**Cytidine deaminase (cdd) in Proteus mirabilis**

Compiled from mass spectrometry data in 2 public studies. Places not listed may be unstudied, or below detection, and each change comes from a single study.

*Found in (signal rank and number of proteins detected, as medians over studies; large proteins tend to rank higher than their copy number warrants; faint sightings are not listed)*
  cultured cells — #700 of 1700 (1 study)
  biofilm (Proteus mirabilis with Escherichia coli) — #2400 of 5300 (1 study)
  biofilm (Proteus mirabilis with Enterococcus faecalis) — #2400 of 5000 (1 study)
  biofilm (Proteus mirabilis with Escherichia coli with Enterococcus faecalis) — #2900 of 5700 (1 study)